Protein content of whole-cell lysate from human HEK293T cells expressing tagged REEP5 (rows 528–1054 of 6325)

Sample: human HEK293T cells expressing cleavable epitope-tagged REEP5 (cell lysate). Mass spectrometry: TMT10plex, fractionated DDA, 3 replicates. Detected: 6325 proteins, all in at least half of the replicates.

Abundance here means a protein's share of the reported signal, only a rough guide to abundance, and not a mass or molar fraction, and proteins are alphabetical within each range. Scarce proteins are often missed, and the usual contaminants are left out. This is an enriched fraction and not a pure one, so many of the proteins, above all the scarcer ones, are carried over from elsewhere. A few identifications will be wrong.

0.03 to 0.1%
ACACA  annotated in: cytoplasm and cytosol
ADAR  annotated in: cytoplasm and nucleus
ADK  annotated in: nucleus and cytoplasm
AFDN  annotated in: cell junction and adherens junction
AHCYL1  annotated in: endoplasmic reticulum and cytoplasm
AIMP1  annotated in: nucleus and cytoplasm
AK2  annotated in: mitochondrion
AKAP12  annotated in: cytoplasm and cell cortex
AKAP9  annotated in: Golgi and cytoplasm
ALDH9A1  annotated in: cytoplasm and cytosol
ARF4  annotated in: Golgi and membrane
ARMC6
ATP1A3  annotated in: cell membrane
ATP5F1C  annotated in: mitochondrion
BZW2  annotated in: cytoplasm
CA2  annotated in: cytoplasm and cell membrane
CAMK2D  annotated in: cell membrane and sarcolemma
CAMK2G  annotated in: sarcoplasmic reticulum membrane
CAPRIN1  annotated in: cytoplasm and cytoplasmic ribonucleoprotein granule
CAPZA1  annotated in: cytoplasm and cytoskeleton
CCDC47  annotated in: endoplasmic reticulum and rough endoplasmic reticulum membrane
CDC5L  annotated in: nucleus and cytoplasm
CDK6  annotated in: cytoplasm and nucleus
CNOT1  annotated in: cytoplasm and p-body
COPG1  annotated in: cytoplasm and Golgi
CPSF1  annotated in: nucleus and nucleoplasm
CPSF7  annotated in: nucleus and cytoplasm
CTTN  annotated in: cytoplasm and cytoskeleton
CYFIP1  annotated in: cytoplasm and perinuclear region
CYP51A1  annotated in: endoplasmic reticulum and microsome membrane
DBN1  annotated in: cytoplasm and cell projection
DDX20  annotated in: cytoplasm and nucleus
DDX50  annotated in: nucleus and nucleolus
DDX6  annotated in: cytoplasm and p-body
DEK  annotated in: nucleus
DLST  annotated in: mitochondrion and nucleus
DNAAF5  annotated in: cytoplasm and dynein axonemal particle
DNAJA2  annotated in: membrane
DPM1  annotated in: endoplasmic reticulum
EIF3E  annotated in: cytoplasm and nucleus
ENAH  annotated in: cytoplasm and cytoskeleton
ERLIN2  annotated in: endoplasmic reticulum
ESD  annotated in: cytoplasm and cytoplasmic vesicle
G3BP2  annotated in: cytoplasm and stress granule
G6PD  annotated in: cytoplasm and cytosol
GEMIN4  annotated in: cytoplasm and nucleus
GEMIN5  annotated in: nucleus and nucleoplasm
GFPT1
GLOD4  annotated in: mitochondrion
GLUL  annotated in: cytoplasm and cytosol
GNAI2  annotated in: cytoplasm and cytoskeleton
GNAS  annotated in: cell membrane and apical cell membrane
HARS1  annotated in: cytoplasm
HCFC1  annotated in: cytoplasm and nucleus
HDAC1  annotated in: nucleus
HDHD5
HEATR1  annotated in: nucleus and nucleolus
HECTD1
HNRNPH1  annotated in: nucleus and nucleoplasm
HNRNPH3  annotated in: nucleus
HSD17B12  annotated in: endoplasmic reticulum
HSPA4L  annotated in: cytoplasm and nucleus
IK  annotated in: nucleus and nucleoplasm
ILF2  annotated in: nucleus and nucleolus
IMPDH1  annotated in: cytoplasm and nucleus
IPO9  annotated in: cytoplasm and nucleus
KHDRBS1  annotated in: nucleus and cytoplasm
LETM1  annotated in: mitochondrion
LMNB2  annotated in: nucleus
LONP1  annotated in: mitochondrion
LRPAP1  annotated in: rough endoplasmic reticulum lumen and endoplasmic reticulum
LRRFIP1  annotated in: nucleus and cytoplasm
MACF1  annotated in: cytoplasm and cytoskeleton
MAP1B  annotated in: cytoplasm and cytoskeleton
MARS1  annotated in: cytoplasm and cytosol
MCM5  annotated in: nucleus and chromosome
MOV10  annotated in: cytoplasm and p-body
MSH2  annotated in: nucleus and chromosome
MTDH  annotated in: endoplasmic reticulum and nucleus
MYL6
NCAPG  annotated in: nucleus and cytoplasm
NCBP1  annotated in: nucleus and cytoplasm
NCLN  annotated in: endoplasmic reticulum
NCOA5  annotated in: nucleus
NDUFS1  annotated in: mitochondrion
NEFM  annotated in: cytoplasm and cytoskeleton
NNT  annotated in: mitochondrion
NOLC1  annotated in: nucleus and nucleolus
NOP56  annotated in: nucleus and nucleolus
NRDC  annotated in: mitochondrion and cell projection
NT5DC3
NUDC  annotated in: cytoplasm and cytoskeleton
OGT  annotated in: nucleus and cytoplasm
P4HA1  annotated in: endoplasmic reticulum
PBRM1  annotated in: nucleus
PDCD11  annotated in: nucleus and nucleolus
PDCL3  annotated in: cytoplasm and perinuclear region
PES1  annotated in: nucleus and nucleolus
PITPNB  annotated in: Golgi and endoplasmic reticulum
PMPCA  annotated in: mitochondrion
POLA1  annotated in: nucleus and cytoplasm
POLR2A  annotated in: nucleus and cytoplasm
PPIL4  annotated in: nucleus
PPM1G  annotated in: cytoplasm and membrane
PPP1R12A  annotated in: cytoplasm and cytoskeleton
PPP2R2A
PPP2R2D  annotated in: cytoplasm
PPP3CA  annotated in: cytoplasm and cell membrane
PRKAR2A  annotated in: cytoplasm and cell membrane
PRPF40A  annotated in: nucleus
PRPF6  annotated in: nucleus and nucleoplasm
PRRC2C  annotated in: cytoplasm and stress granule
PSMD6
PSMD8
PSPC1  annotated in: nucleus and nucleolus
PTBP1  annotated in: nucleus
RAB2A  annotated in: endoplasmic reticulum and melanosome
RAD23B  annotated in: nucleus and cytoplasm
RBM25  annotated in: nucleus and cytoplasm
RBM28  annotated in: nucleus and nucleolus
RBM39  annotated in: nucleus
RBM4  annotated in: nucleus and nucleolus
RBM4B  annotated in: nucleus and nucleolus
RCN1  annotated in: endoplasmic reticulum
RGPD5  annotated in: cytoplasm
RGPD8
RNF20  annotated in: nucleus
RNF40  annotated in: nucleus
RPA1  annotated in: nucleus and pml body
RPL31  annotated in: cytoplasm
RPS14  annotated in: cytoplasm and nucleus
RPS27  annotated in: cytoplasm and nucleus
RPS6KA3  annotated in: nucleus and cytoplasm
RRBP1  annotated in: endoplasmic reticulum
RRP12  annotated in: nucleus and nucleolus
RSL1D1  annotated in: nucleus and nucleolus
SACM1L  annotated in: endoplasmic reticulum and Golgi
SEC62  annotated in: endoplasmic reticulum
SERBP1  annotated in: cytoplasm and nucleus
SERPINH1  annotated in: endoplasmic reticulum
SMARCC2  annotated in: nucleus
SNRNP40  annotated in: nucleus
SNRPA  annotated in: nucleus
SNX6  annotated in: early endosome and early endosome membrane
SOD2  annotated in: mitochondrion
SON  annotated in: nucleus
SPAG9  annotated in: cytoplasm and perinuclear region
SPTBN2  annotated in: cytoplasm and cytoskeleton
SPTLC1  annotated in: endoplasmic reticulum
SRM
SRP68  annotated in: cytoplasm and nucleus
SRP72  annotated in: cytoplasm and endoplasmic reticulum
SRSF4  annotated in: nucleus
SSRP1  annotated in: nucleus and nucleolus
STIM1  annotated in: cell membrane and endoplasmic reticulum
STT3A  annotated in: endoplasmic reticulum
SYMPK  annotated in: cytoplasm and cytoskeleton
THOC2  annotated in: nucleus and cytoplasm
TNPO2  annotated in: cytoplasm and nucleus
TSN  annotated in: cytoplasm and nucleus
TXLNA
USP10  annotated in: cytoplasm and nucleus
USP14  annotated in: cytoplasm and cell membrane
USP15  annotated in: cytoplasm and nucleus
USP7  annotated in: nucleus and cytoplasm
VDAC3  annotated in: mitochondrion and membrane
WBP11  annotated in: nucleus and cytoplasm
XPO5  annotated in: nucleus and cytoplasm
YBX1  annotated in: cytoplasm and nucleus
ZNF638  annotated in: nucleus
ZRANB2  annotated in: nucleus

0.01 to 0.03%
AAMP  annotated in: cell membrane and cytoplasm
ABCF3
ACAD9  annotated in: mitochondrion
ACADM  annotated in: mitochondrion
ACBD3  annotated in: Golgi and mitochondrion
ACTR3  annotated in: cytoplasm and cytoskeleton
ADGRV1  annotated in: cell membrane and cell projection
ADNP  annotated in: nucleus and chromosome
AFG3L2  annotated in: mitochondrion
AGK  annotated in: mitochondrion
AGL  annotated in: cytoplasm
AGPS  annotated in: peroxisome
AHCYL2  annotated in: cytoplasm and microsome
ALDH3A2  annotated in: microsome membrane and endoplasmic reticulum
AMOT  annotated in: cell junction and tight junction
ANKRD17  annotated in: cytoplasm and nucleus
ANP32E  annotated in: cytoplasm and nucleus
AP2A1  annotated in: cell membrane and membrane
AP3D1  annotated in: cytoplasm and Golgi
API5  annotated in: nucleus and cytoplasm
APMAP  annotated in: membrane
ARPC1A  annotated in: cytoplasm and cytoskeleton
ASCC3  annotated in: nucleus and cytoplasm
ASPH  annotated in: endoplasmic reticulum and sarcoplasmic reticulum membrane
ATL2  annotated in: endoplasmic reticulum
ATP5IF1  annotated in: mitochondrion
ATP6V1A  annotated in: cytoplasm and cytosol
BAZ1A  annotated in: nucleus
BLMH  annotated in: cytoplasm and cytoplasmic granule
BOD1L1  annotated in: chromosome
BPNT1
BZW1
CAND2  annotated in: nucleus
CAPZA2
CAT  annotated in: peroxisome
CBR1  annotated in: cytoplasm
CBS  annotated in: cytoplasm and nucleus
CBX5  annotated in: nucleus and chromosome
CCAR2  annotated in: nucleus and cytoplasm
CCDC88A  annotated in: cell membrane and cytoplasm
CD2AP  annotated in: cytoplasm and cytoskeleton
CDC123  annotated in: cytoplasm
CDC73  annotated in: nucleus
CDK2  annotated in: cytoplasm and cytoskeleton
CDK4  annotated in: cytoplasm and nucleus
CDK5  annotated in: cytoplasm and nucleus
CENPF  annotated in: cytoplasm and perinuclear region
CFL2  annotated in: nucleus and cytoplasm
CHD7  annotated in: nucleus and nucleolus
CHORDC1
CKMT1A  annotated in: mitochondrion
CLCC1  annotated in: endoplasmic reticulum
CLINT1  annotated in: cytoplasm and perinuclear region
CLIP1  annotated in: cytoplasm and cytoskeleton
CLPB  annotated in: mitochondrion
CLPP  annotated in: mitochondrion
CLTA  annotated in: cytoplasmic vesicle membrane and membrane
CLTCL1  annotated in: cytoplasmic vesicle membrane and membrane
CLUH  annotated in: cytoplasm and cytoplasmic granule
COLGALT1  annotated in: endoplasmic reticulum
COPG2  annotated in: cytoplasm and cytosol
COPS2  annotated in: cytoplasm and nucleus
COPS3  annotated in: cytoplasm and nucleus
CRNKL1  annotated in: nucleus
CSNK1A1  annotated in: cytoplasm and cytoskeleton
CSNK2A1  annotated in: nucleus
CSNK2A2  annotated in: nucleus and cytoplasm
CSTF3  annotated in: nucleus
CTNNBL1  annotated in: nucleus and cytoplasm
CTNND1  annotated in: cell junction and adherens junction
CTPS2
CUL1
CUL3  annotated in: nucleus and Golgi
CUL4A
CYFIP2  annotated in: cytoplasm and nucleus
DBR1  annotated in: nucleus
DDT  annotated in: cytoplasm
DDX18  annotated in: nucleus and nucleolus
DDX19A  annotated in: cytoplasm and nucleus
DDX19B  annotated in: cytoplasm and nucleus
DDX27  annotated in: nucleus and nucleolus
DDX47  annotated in: nucleus and nucleolus
DDX54  annotated in: nucleus and nucleolus
DIAPH3  annotated in: cytoplasm and nucleus
DICER1  annotated in: cytoplasm and perinuclear region
DLAT  annotated in: mitochondrion
DNAJA1  annotated in: membrane and cytoplasm
DNAJB11  annotated in: endoplasmic reticulum
DNAJC2  annotated in: nucleus and cytoplasm
DNAJC3  annotated in: endoplasmic reticulum
DNM1L  annotated in: cytoplasm and cytosol
DOCK7  annotated in: cell projection and axon
DPYSL2  annotated in: cytoplasm and cytosol
DRG1  annotated in: nucleus and cytoplasm
DYNC1LI1  annotated in: cytoplasm and chromosome
DYNC2H1  annotated in: cytoplasm and cytoskeleton
ECPAS  annotated in: endoplasmic reticulum and endosome
EHD4  annotated in: early endosome membrane and recycling endosome membrane
EIF2S1  annotated in: cytoplasm and stress granule
EIF3F  annotated in: cytoplasm
EIF5  annotated in: cytoplasm
ELAC2  annotated in: mitochondrion and nucleus
EMC1  annotated in: endoplasmic reticulum
EMD  annotated in: nucleus
EPB41L3  annotated in: cytoplasm and cytoskeleton
ERO1A  annotated in: endoplasmic reticulum and Golgi
ERP29  annotated in: endoplasmic reticulum and melanosome
ETF1  annotated in: cytoplasm
ETFA  annotated in: mitochondrion
ETFB  annotated in: mitochondrion
FANCD2  annotated in: nucleus
FANCI  annotated in: nucleus and cytoplasm
FARSA  annotated in: cytoplasm
FDPS  annotated in: cytoplasm
FLNC  annotated in: cytoplasm and membrane
FLOT1  annotated in: cell membrane and endosome
FMR1  annotated in: cytoplasm and cytoplasmic ribonucleoprotein granule
FTSJ3  annotated in: nucleus and nucleolus
FUBP1  annotated in: nucleus
FUBP3  annotated in: nucleus
FXR2  annotated in: cytoplasm and cytoplasmic ribonucleoprotein granule
GAPVD1  annotated in: membrane and endosome
GLMN
GLRX5  annotated in: mitochondrion
GLS  annotated in: mitochondrion and cytoplasm
GNA13  annotated in: cell membrane and melanosome
GOLGA4  annotated in: cytoplasm and Golgi
GPD1L  annotated in: cytoplasm
GRB2  annotated in: nucleus and cytoplasm
GRPEL1  annotated in: mitochondrion
GTF3C1  annotated in: nucleus
GTPBP4  annotated in: nucleus and nucleolus
GYS1
HACD3  annotated in: endoplasmic reticulum
HACL1  annotated in: peroxisome
HARS2  annotated in: mitochondrion
HBS1L  annotated in: cytoplasm
HDAC2  annotated in: nucleus and cytoplasm
HDGFL2  annotated in: nucleus and cytoplasm
HELLS  annotated in: nucleus
HERC2  annotated in: cytoplasm and cytoskeleton
HK2  annotated in: mitochondrion and cytoplasm
HMBS  annotated in: cytoplasm and cytosol
HMGB1  annotated in: nucleus and chromosome
HNRNPAB  annotated in: nucleus and cytoplasm
HNRNPD  annotated in: nucleus and cytoplasm
HNRNPUL1  annotated in: nucleus
HPRT1  annotated in: cytoplasm
HTATSF1  annotated in: nucleus and chromosome
HTT  annotated in: cytoplasm and nucleus
IARS2  annotated in: mitochondrion
IDE  annotated in: cytoplasm and cytosol
IDH1  annotated in: cytoplasm and cytosol
IGF2BP3  annotated in: nucleus and cytoplasm
IRS4  annotated in: cell membrane
KHSRP  annotated in: nucleus and cytoplasm
KIF20B  annotated in: nucleus and cytoplasm
KIF23  annotated in: nucleus and cytoplasm
KIF2A  annotated in: cytoplasm and cytoskeleton
KIF4A  annotated in: nucleus and cytoplasm
KPNA4  annotated in: cytoplasm and nucleus
KRT8  annotated in: cytoplasm and nucleus
KYAT3
LAP3  annotated in: cytoplasm
LBR  annotated in: nucleus and endoplasmic reticulum
LIMA1  annotated in: cytoplasm and cell junction
LMAN1  annotated in: endoplasmic reticulum and Golgi
LRRC47
LYAR  annotated in: nucleus and nucleolus
LYN  annotated in: cell membrane and nucleus
MAGED2
MAP2K2  annotated in: cytoplasm and membrane
MCCC2  annotated in: mitochondrion
MDN1  annotated in: nucleus and nucleolus
ME2  annotated in: mitochondrion
MOGS  annotated in: endoplasmic reticulum
MRI1  annotated in: nucleus and cytoplasm
MRPS2  annotated in: mitochondrion
MRPS22  annotated in: mitochondrion
MRPS27  annotated in: cytoplasm and mitochondrion
MRTO4  annotated in: nucleus and nucleolus
MSH6  annotated in: nucleus and chromosome
MT-CO2  annotated in: mitochondrion
MTA1  annotated in: nucleus and cytoplasm
MYCBP2  annotated in: nucleus and cell projection
MYDGF  annotated in: secreted and endoplasmic reticulum
MYH14
MYL12B
MYO6  annotated in: Golgi and nucleus
NAA10  annotated in: cytoplasm and nucleus
NAA11  annotated in: cytoplasm and nucleus
NAA50  annotated in: cytoplasm and nucleus
NACA  annotated in: cytoplasm and nucleus
NAMPT  annotated in: nucleus and cytoplasm
NAP1L1  annotated in: nucleus and melanosome
NBAS  annotated in: cytoplasm and endoplasmic reticulum
NCAPD2  annotated in: nucleus and cytoplasm
NCAPH  annotated in: nucleus and cytoplasm
NIPSNAP2  annotated in: mitochondrion
NKRF  annotated in: nucleus and nucleolus
NLN  annotated in: mitochondrion and cytoplasm
NOMO3  annotated in: endoplasmic reticulum
NOP14  annotated in: nucleus and nucleolus
NOP58  annotated in: nucleus and nucleolus
NSUN2  annotated in: nucleus and nucleolus
NUDT12  annotated in: cytoplasm and peroxisome
PABPC1L  annotated in: cytoplasm
PAF1  annotated in: nucleus
PAPSS1
PCM1  annotated in: cytoplasm and cytoskeleton
PCNT  annotated in: cytoplasm and cytoskeleton
PDHA1  annotated in: mitochondrion
PDS5A  annotated in: nucleus
PFKM  annotated in: cytoplasm
PHAX  annotated in: nucleus and nucleoplasm
PIGT  annotated in: endoplasmic reticulum
PLCG1  annotated in: cell projection and lamellipodium
PMPCB  annotated in: mitochondrion
PNN  annotated in: nucleus and cell junction
POLD1  annotated in: nucleus
POLR1A  annotated in: nucleus and nucleolus
POLR3A  annotated in: nucleus and cytoplasm
POP1  annotated in: nucleus and nucleolus
PPA1  annotated in: cytoplasm
PPFIA1  annotated in: cytoplasm and cell cortex
PPP4R3A  annotated in: cytoplasm and cytoskeleton
PPP4R3B  annotated in: cytoplasm and cytoskeleton
PRDX5  annotated in: mitochondrion and cytoplasm
PRKCSH  annotated in: endoplasmic reticulum
PRPF19  annotated in: nucleus and nucleoplasm
PRPF3  annotated in: nucleus
PSIP1  annotated in: nucleus
PSMA3  annotated in: cytoplasm and nucleus
PSMA6  annotated in: cytoplasm and nucleus
PSMB4  annotated in: cytoplasm and nucleus
PSMC1  annotated in: cytoplasm and nucleus
PSMD7
PTBP3
PTGES3  annotated in: cytoplasm
PTPN1  annotated in: endoplasmic reticulum
PTPN11  annotated in: cytoplasm and nucleus
PUM3  annotated in: nucleus and nucleolus
RAB11B  annotated in: recycling endosome membrane and cytoplasmic vesicle
RAB1A  annotated in: Golgi and endoplasmic reticulum
RAB1B  annotated in: cytoplasm and membrane
RAB2B  annotated in: cell membrane and endoplasmic reticulum
RAB35  annotated in: cell membrane and membrane
RAB6A  annotated in: Golgi and cytoplasmic vesicle
RABEP1  annotated in: cytoplasm and early endosome
RABL6  annotated in: cytoplasm and nucleus
RBM12  annotated in: nucleus
RBM14  annotated in: nucleus and nucleolus
RBM26
RBM34  annotated in: nucleus and nucleolus
RBM6  annotated in: nucleus
RBM8A  annotated in: nucleus and cytoplasm
RFC2  annotated in: nucleus
RNPEP  annotated in: secreted
RO60  annotated in: cytoplasm
ROCK2  annotated in: cytoplasm and cell membrane
RPF2  annotated in: nucleus and nucleolus
RPL14  annotated in: cytoplasm
RPL18  annotated in: cytoplasm and cytosol
RPL18A  annotated in: cytoplasm
RPL24  annotated in: cytoplasm
RPL28  annotated in: cytoplasm
RPL32  annotated in: cytoplasm
RPL36A  annotated in: cytoplasm
RPL36AL  annotated in: cytoplasm
RPN2  annotated in: endoplasmic reticulum
RPS15A  annotated in: cytoplasm and nucleus
RPS26  annotated in: cytoplasm and cytosol
RPS27A  annotated in: cytoplasm and nucleus
RPS27L
RPS6KA2  annotated in: nucleus and cytoplasm
RPSA  annotated in: cell membrane and cytoplasm
RRP1  annotated in: nucleus and nucleolus
RRP15
RUFY1  annotated in: early endosome membrane
SAAL1  annotated in: nucleus
SAE1  annotated in: nucleus
SAMHD1  annotated in: nucleus and chromosome
SART3  annotated in: nucleus and nucleoplasm
SCARB2  annotated in: lysosome
SCP2  annotated in: peroxisome and cytoplasm
SEC63  annotated in: endoplasmic reticulum
SEPTIN8  annotated in: cytoplasm and cytoskeleton
SEPTIN9  annotated in: cytoplasm and cytoskeleton
SH3GL1  annotated in: cytoplasm and early endosome membrane
SIN3A  annotated in: nucleus and nucleolus
SLC1A5  annotated in: cell membrane and melanosome
SMARCA1  annotated in: nucleus and chromosome
SMARCA4  annotated in: nucleus
SMU1  annotated in: cytoplasm and nucleus
SNRPD3  annotated in: cytoplasm and cytosol
SNX1  annotated in: endosome membrane and Golgi
SNX5  annotated in: endosome and early endosome
SORBS1  annotated in: cell junction and adherens junction
SPCS2  annotated in: endoplasmic reticulum
SPECC1L  annotated in: cytoplasm and cytoskeleton
SPEN  annotated in: nucleus
SRPRA  annotated in: endoplasmic reticulum
SRPRB  annotated in: endoplasmic reticulum
SRSF11  annotated in: nucleus
SRSF5  annotated in: nucleus
STAG2  annotated in: nucleus and chromosome
STAU1  annotated in: cytoplasm and rough endoplasmic reticulum
STK26  annotated in: cytoplasm and Golgi
STRBP  annotated in: cytoplasm
STT3B  annotated in: endoplasmic reticulum
SUGT1  annotated in: cytoplasm and nucleus
SUMO3  annotated in: cytoplasm and nucleus
SUPT5H  annotated in: nucleus
SUPT6H  annotated in: nucleus
SWAP70  annotated in: cytoplasm and cell membrane
TAGLN2
TECR  annotated in: endoplasmic reticulum
TFG  annotated in: endoplasmic reticulum
THOP1  annotated in: cytoplasm
TLK2  annotated in: nucleus and nucleoplasm
TLN2  annotated in: cytoplasm and cell junction
TMEM43  annotated in: endoplasmic reticulum and nucleus
TOR1AIP2  annotated in: endoplasmic reticulum and nucleus
TPM3  annotated in: cytoplasm and cytoskeleton
TPM4  annotated in: cytoplasm and cytoskeleton
TSFM  annotated in: mitochondrion
TSNAX  annotated in: cytoplasm and perinuclear region
TTC27
TWF1  annotated in: cytoplasm and cytoskeleton
UBA2  annotated in: cytoplasm and nucleus
UBA6
UBE2K  annotated in: cytoplasm
UBE2O  annotated in: cytoplasm and nucleus
UBE2V1  annotated in: nucleus
UBE2V2
UBQLN1  annotated in: cytoplasm and nucleus
UBQLN2  annotated in: cytoplasm and nucleus
UFL1  annotated in: endoplasmic reticulum and cytoplasm
UPF3B  annotated in: nucleus and cytoplasm
UQCRFS1  annotated in: mitochondrion
USP5  annotated in: cytoplasm and stress granule
USP9Y
UTP20  annotated in: nucleus and nucleolus
UTRN  annotated in: postsynaptic cell membrane and cytoplasm
VPS35  annotated in: cytoplasm and membrane
VRK1  annotated in: nucleus and cytoplasm
WARS1  annotated in: cytoplasm
WDR1  annotated in: cytoplasm and cytoskeleton
WNK1  annotated in: cytoplasm and nucleus
XPNPEP1  annotated in: cytoplasm and cytosol
XPNPEP3  annotated in: mitochondrion and cytoplasm
XPOT  annotated in: nucleus and cytoplasm
XRN2  annotated in: nucleus and nucleolus
ZC3H14  annotated in: nucleus and cytoplasm
ZMPSTE24  annotated in: endoplasmic reticulum and nucleus
ZW10  annotated in: cytoplasm and endoplasmic reticulum